Saccharomyces cerevisiae 6-phosphogluconate dehydrogenase, decarboxylating 1 (GND1)

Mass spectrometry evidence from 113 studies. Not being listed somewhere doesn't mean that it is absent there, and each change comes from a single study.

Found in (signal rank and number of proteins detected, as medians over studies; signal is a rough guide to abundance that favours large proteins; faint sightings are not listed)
* cultured cells — #92 of 2800 (94 studies, middle half 50 to 170)
* meiotic cells — #200 of 2600 (1 study)
* colonies — #240 of 2500 (1 study)
* yeast bread (Triticum aestivum with Saccharomyces cerevisiae) — #230 of 1400 (1 study)

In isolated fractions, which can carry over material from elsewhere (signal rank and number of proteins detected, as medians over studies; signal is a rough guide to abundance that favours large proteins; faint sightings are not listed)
* cultured cells, soluble fraction — #52 of 2200 (4 studies, 39 to 100)
* cultured cells, crude membranes — #110 of 3500 (1 study)
* cultured cells, 78,000 g pellet — #100 of 2800 (1 study)
* cultured cells, 24,000 g pellet — #130 of 3400 (1 study)
* cultured cells, 12,000 g pellet — #160 of 3600 (1 study)
* cultured cells, insoluble fraction — #160 of 3000 (2 studies, 120 to 200)
* cultured cells, cytosol — #150 of 2600 (1 study)
* cultured cells, 6,000 g pellet — #230 of 4000 (1 study)
* cultured cells, monosome fraction F1 — #120 of 1000 (1 study)
* cultured cells, polysome fraction F2 (disomes) — #120 of 920 (1 study)
* cultured cells, polysome fraction F3 — #120 of 840 (1 study)
* cultured cells, nucleus — #260 of 3400 (2 studies, 130 to 380)
* cultured cells, polysome fraction F4 — #130 of 810 (1 study)
* cultured cells, heavy polysome fraction F5 — #130 of 680 (1 study)
* cultured cells, 3,000 g pellet — #320 of 3900 (1 study)
* cultured cells, mitochondria — #330 of 2900 (4 studies, 160 to 490)
* cultured cells, vacuoles — #240 of 1600 (4 studies, 140 to 350)
* cultured cells, 1,000 g pellet — #400 of 3900 (1 study)
* cultured cells, chromatin — #480 of 4300 (2 studies, 230 to 730)
* cultured cells, ribosomes — #440 of 1900 (1 study)

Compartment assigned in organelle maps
* cytosol — yeast cells

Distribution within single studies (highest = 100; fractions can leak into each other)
* fractions of cultured cells: crude membranes 100, whole 59, ER membranes, Rtn1 immunoisolation 23, carbonate-washed membranes 9
* fractions of cultured cells: 50 kDa filter retentate 100, 100 kDa filter retentate 84, 30 kDa filter retentate 7
* fractions of cultured cells: 78,000 g pellet 100, 24,000 g pellet 42, cytosol 39, 12,000 g pellet 25, down to 1,000 g pellet 12

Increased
* 46 °C for 30 min vs 25 °C — soluble fraction of Saccharomyces cerevisiae cultures — 1.5× (n=3)
* 12 °C vs 30 °C — Saccharomyces cerevisiae bioethanol strain Ethanol Red grown in anaerobic glucose-limited chemostats — 2× (n=3)
* 42 °C for 60 min vs 25 °C, Hsf1-depleted Msn2/4-deleted cells — Saccharomyces cerevisiae cells — 1.8× (n=3)
* Hsf1 depletion with Msn2/Msn4 deletion vs wild type, at 37 °C for 60 min — Saccharomyces cerevisiae cells — 1.9× (n=3)
* 42 °C for 30 min vs 25 °C, Hsf1-depleted Msn2/4-deleted cells — Saccharomyces cerevisiae anchor-away strain cells — 1.5× (n=3)
* desiccated and rehydrated soluble fraction vs total lysate — clarified lysate of Saccharomyces cerevisiae BY4742 cells from log-phase culture — 1.7× (n=3)

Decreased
* nitrogen limitation (C/N 30) vs carbon limitation — Saccharomyces cerevisiae chemostat cultures at dilution rate 0.2 per hour — 1.5× (n=2)
* NatA knockout vs wild type, both grown on glycerol — BY4741 yeast cells — 1.9× (n=3)
* ethanol vs glucose as carbon source, wild type — Saccharomyces cerevisiae cells — 2× (n=4)
* oleate vs glucose as carbon source — whole cells of Saccharomyces cerevisiae strain BY4741 — 2.2× (n=4)

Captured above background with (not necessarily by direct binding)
* FLAG-tagged Jlp2 pull-down vs HA-tagged Jlp2 control — anti-FLAG pull-downs from Saccharomyces cerevisiae cells — 5.9× (n=4)

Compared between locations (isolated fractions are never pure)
* pellet vs supernatant fraction, unstressed — high-speed sedimentation fractions of cross-linked lysate of Saccharomyces cerevisiae cells expressing Myc-tagged Tpk3 — 5.8× lower (n=3)
* Elo3-isolated ER membranes vs whole cell lysate — Saccharomyces cerevisiae cells expressing Elo3 bait grown in SCD complete medium — 9.2× lower (n=3)
* Rtn1-isolated ER membranes vs whole cell lysate — Saccharomyces cerevisiae cells expressing Rtn1 bait grown in SCD complete medium — 9.1× lower (n=3)

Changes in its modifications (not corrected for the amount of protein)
* S158 phosphorylation (P38720): 8 days of starvation vs exponential growth, both untreated — Saccharomyces cerevisiae cells grown in SD medium — quantified only in day 8 untreated (n=3)